## Equus caballus NDRG4 – NDRG family member 4

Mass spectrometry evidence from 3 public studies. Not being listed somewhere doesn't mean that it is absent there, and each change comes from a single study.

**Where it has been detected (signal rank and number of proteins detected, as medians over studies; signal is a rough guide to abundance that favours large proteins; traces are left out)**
right ventricle | no. 1300 of 4600 (1 study)
left ventricle | no. 1300 of 3600 (2 studies, 1300 to 1400)
right atrium | no. 1700 of 3900 (2 studies, 1500 to 1800)
left atrium | no. 1600 of 3100 (3 studies, 1300 to 1600)